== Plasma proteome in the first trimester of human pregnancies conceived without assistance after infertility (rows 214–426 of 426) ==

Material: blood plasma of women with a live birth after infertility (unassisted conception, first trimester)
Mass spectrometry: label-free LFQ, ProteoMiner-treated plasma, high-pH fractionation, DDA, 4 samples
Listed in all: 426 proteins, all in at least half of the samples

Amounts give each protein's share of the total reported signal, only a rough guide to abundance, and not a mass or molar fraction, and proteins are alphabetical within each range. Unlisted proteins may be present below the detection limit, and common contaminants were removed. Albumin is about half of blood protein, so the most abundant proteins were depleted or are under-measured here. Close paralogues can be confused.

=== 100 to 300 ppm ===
gene,protein
HBB,Hemoglobin subunit beta
IGHV1-46,Immunoglobulin heavy variable 1-46
LTF,Lactotransferrin
PAEP,Glycodelin
TLN1,Talin-1

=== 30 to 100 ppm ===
symbol,name
ABCB9,ABC-type oligopeptide transporter ABCB9
ANGPTL6,Angiopoietin-related protein 6
ANKRD36C/ANKRD36,Ankyrin repeat domain-containing protein 36C
ASGR2,Asialoglycoprotein receptor 2
ASPN,Asporin
C16orf46,Uncharacterized protein C16orf46
C4A,Complement C4-A
C8A,Complement component C8 alpha chain
C8G,Complement component C8 gamma chain
CALM3/CALM2/CALM1,Calmodulin-3
CALR,Calreticulin
CAMP,Cathelicidin antimicrobial peptide
CCDC122,Coiled-coil domain-containing protein 122
CCL18,C-C motif chemokine 18
CDH1,Cadherin-1
CDH13,Cadherin-13
CENPE,Centromere-associated protein E
CFD,Complement factor D
CFHR2,Complement factor H-related protein 2
CKAP4,Cytoskeleton-associated protein 4
CLEC3B,Tetranectin
COL18A1,Collagen alpha-1(XVIII) chain
CPN1,Carboxypeptidase N catalytic chain
CRH,Corticoliberin
CSF1R,Macrophage colony-stimulating factor 1 receptor
DSG2,Desmoglein-2
EBI3,Interleukin-27 subunit beta
ECM1,Extracellular matrix protein 1
ENO1,Alpha-enolase
F8,Coagulation factor VIII
FBLN5,Fibulin-5
FERMT3,Fermitin family homolog 3
FILIP1L,Filamin A-interacting protein 1-like
HLA-C,"HLA class I histocompatibility antigen, C alpha chain"
HSP90AA1,Heat shock protein HSP 90-alpha
HSP90B1,Endoplasmin
IGF2,Insulin-like growth factor 2
IGFBP1,Insulin-like growth factor-binding protein 1
IGFBP4,Insulin-like growth factor-binding protein 4
IGFBP5,Insulin-like growth factor-binding protein 5
IGHG4,Immunoglobulin heavy constant gamma 4
IGHV3-15,Immunoglobulin heavy variable 3-15
IGHV3-64D,Immunoglobulin heavy variable 3-64D
IGHV4-34,Immunoglobulin heavy variable 4-34
IGKV1-17,Immunoglobulin kappa variable 1-17
IGKV1-33/IGKV1D-33,Immunoglobulin kappa variable 1-33
IGKV1-6,Immunoglobulin kappa variable 1-6
IGLV10-54,Immunoglobulin lambda variable 10-54
IGLV2-11,Immunoglobulin lambda variable 2-11
IGLV3-10,Immunoglobulin lambda variable 3-10
IGLV3-25,Immunoglobulin lambda variable 3-25
ILK,Scaffold protein ILK
ITLN1,Intelectin-1
LRP1,Prolow-density lipoprotein receptor-related protein 1
MBL2,Mannose-binding protein C
MYL6,Myosin light polypeptide 6
NFX1,Transcriptional repressor NF-X1
NID1,Nidogen-1
NOTCH3,Neurogenic locus notch homolog protein 3
P0DOX3,Immunoglobulin delta heavy chain
P0DOX6,Immunoglobulin mu heavy chain
P4HB,Protein disulfide-isomerase
PCSK9,Proprotein convertase subtilisin/kexin type 9
PLEK,Pleckstrin
PPBP,Platelet basic protein
PPP2R3A,Serine/threonine-protein phosphatase 2A regulatory subunit B'' subunit alpha
PRG2,Bone marrow proteoglycan
PRG4,Proteoglycan 4
PROZ,Vitamin K-dependent protein Z
PSG2,Pregnancy-specific beta-1-glycoprotein 2
PSG6,Pregnancy-specific beta-1-glycoprotein 6
RAP1B/RAP1BL/RAP1A,Ras-related protein Rap-1b
RNF180,E3 ubiquitin-protein ligase RNF180
SAA2,Serum amyloid A-2 protein
SOD3,Extracellular superoxide dismutase [Cu-Zn]
SPP2,Secreted phosphoprotein 24
SUMO4,Small ubiquitin-related modifier 4
TPM3,Tropomyosin alpha-3 chain
TSKU,Tsukushi
TUBA1C,Tubulin alpha-1C chain
TUBB,Tubulin beta chain
TUBB1,Tubulin beta-1 chain
VIM,Vimentin

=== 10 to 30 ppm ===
gene,protein
ADAM12,Disintegrin and metalloproteinase domain-containing protein 12
ADAMTSL4,ADAMTS-like protein 4
AKAP9,A-kinase anchor protein 9
ANGPTL3,Angiopoietin-related protein 3
ANTXR1,Anthrax toxin receptor 1
APOF,Apolipoprotein F
BPIFB1,BPI fold-containing family B member 1
BTD,Biotinidase
BZW1,eIF5-mimic protein 2
C3orf85,Uncharacterized protein C3orf85
CA1,Carbonic anhydrase 1
CD14,Monocyte differentiation antigen CD14
CD99,CD99 antigen
CDH11,Cadherin-11
CFL1,Cofilin-1
CGB7/CGB3/CGB2/…,Choriogonadotropin subunit beta 7
CHGA,Chromogranin-A
CST3,Cystatin-C
DEFA3/DEFA1,Neutrophil defensin 3
EFEMP2,EGF-containing fibulin-like extracellular matrix protein 2
ENPP2,Autotaxin
FBN1,Fibrillin-1
FCGBP,IgGFc-binding protein
FCN1,Ficolin-1
FLNA,Filamin-A
GANAB,Neutral alpha-glucosidase AB
GNPTG,N-acetylglucosamine-1-phosphotransferase subunit gamma
H2BC13/H2BC14/H2BC15/…,Histone H2B type 1-L
HLA-A,"HLA class I histocompatibility antigen, A alpha chain"
HSPA5,Endoplasmic reticulum chaperone BiP
HSPB1,Heat shock protein beta-1
HTRA1,Serine protease HTRA1
HYOU1,Hypoxia up-regulated protein 1
IGF1,Insulin-like growth factor 1
IGHV1-69,Immunoglobulin heavy variable 1-69
IGHV3-13,Immunoglobulin heavy variable 3-13
IGHV3-23,Immunoglobulin heavy variable 3-23
IGHV3-9/IGHV3-43D,Immunoglobulin heavy variable 3-9
IGHV5-51,Immunoglobulin heavy variable 5-51
IGKV1-5,Immunoglobulin kappa variable 1-5
IGKV1-8/IGKV1-9,Immunoglobulin kappa variable 1-8
IGKV1D-39/IGKV1-39,Immunoglobulin kappa variable 1D-39
IGLV3-1,Immunoglobulin lambda variable 3-1
IGLV3-19,Immunoglobulin lambda variable 3-19
IHH,Indian hedgehog protein
INHBC,Inhibin beta C chain
INHBE,Inhibin beta E chain
ITGA2B,Integrin alpha-IIb
ITGB3,Integrin beta-3
LGALS1,Galectin-1
LIMS1,LIM and senescent cell antigen-like-containing domain protein 1
LTBP1,Latent-transforming growth factor beta-binding protein 1
MMRN1,Multimerin-1
MPO,Myeloperoxidase
NUCB1,Nucleobindin-1
OAF,Out at first protein homolog
PAPPA,Pappalysin-1
PAPPA2,Pappalysin-2
PCDH12,Protocadherin-12
PCDH18,Protocadherin-18
PDIA3,Protein disulfide-isomerase A3
PDIA4,Protein disulfide-isomerase A4
PF4V1,Platelet factor 4 variant
PKM,Pyruvate kinase PKM
PLA2G7,Platelet-activating factor acetylhydrolase
PRDX6,Peroxiredoxin-6
PRKCSH,Glucosidase 2 subunit beta
PSG11,Pregnancy-specific beta-1-glycoprotein 11
PSMA6,Proteasome subunit alpha type-6
QPCT,Glutaminyl-peptide cyclotransferase
RNASE1,Ribonuclease pancreatic
S100A8,Protein S100-A8
S100A9,Protein S100-A9
SAR1B/SAR1A,Small COPII coat GTPase SAR1B
SCGB3A1,Secretoglobin family 3A member 1
SEMA3B,Semaphorin-3B
SERPINA11,Serpin A11
SLPI,Antileukoproteinase
STAB1,Stabilin-1
TFPI2,Tissue factor pathway inhibitor 2
TIMP2,Metalloproteinase inhibitor 2
VCL,Vinculin
VMO1,Vitelline membrane outer layer protein 1 homolog
YWHAE,14-3-3 protein epsilon

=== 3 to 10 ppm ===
gene,protein
ANGPTL4,Angiopoietin-related protein 4
APEH,Acylamino-acid-releasing enzyme
AZGP1,Zinc-alpha-2-glycoprotein
B2M,Beta-2-microglobulin
BMP1,Bone morphogenetic protein 1
CA6,Carbonic anhydrase 6
CAPNS1,Calpain small subunit 1
CDH6,Cadherin-6
DSC2,Desmocollin-2
FBLN2,Fibulin-2
IGFBP2,Insulin-like growth factor-binding protein 2
IGFBP7,Insulin-like growth factor-binding protein 7
IGHV1-24,Immunoglobulin heavy variable 1-24
LALBA,Alpha-lactalbumin
LDHA,L-lactate dehydrogenase A chain
MENT,Protein MENT
MFAP5,Microfibrillar-associated protein 5
MGAT1,"Alpha-1,3-mannosyl-glycoprotein 2-beta-N-acetylglucosaminyltransferase"
MGP,Matrix Gla protein
MINPP1,Multiple inositol polyphosphate phosphatase 1
MYH9,Myosin-9
MYL12A/MYL12B,Myosin regulatory light chain 12A
PCDH1,Protocadherin-1
PDGFC,Platelet-derived growth factor C
PIGR,Polymeric immunoglobulin receptor
PXDN,Peroxidasin homolog
RCN1,Reticulocalbin-1
RELN,Reelin
SDF4,45 kDa calcium-binding protein
ST6GAL1,"Beta-galactoside alpha-2,6-sialyltransferase 1"
VCAM1,Vascular cell adhesion protein 1
YWHAG,14-3-3 protein gamma

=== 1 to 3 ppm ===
symbol,description
BLVRB,Flavin reductase (NADPH)
FBN2,Fibrillin-2
HERC6,Probable E3 ubiquitin-protein ligase HERC6
HSD17B1,17-beta-hydroxysteroid dehydrogenase type 1
MYL9,Myosin regulatory light polypeptide 9
PAPLN,Papilin
RPS27A/UBA52/UBB/…,Ubiquitin-ribosomal protein eS31 fusion protein
SVEP1,"Sushi, von Willebrand factor type A, EGF and pentraxin domain-containing protein 1"
TRIM8,E3 ubiquitin-protein ligase TRIM8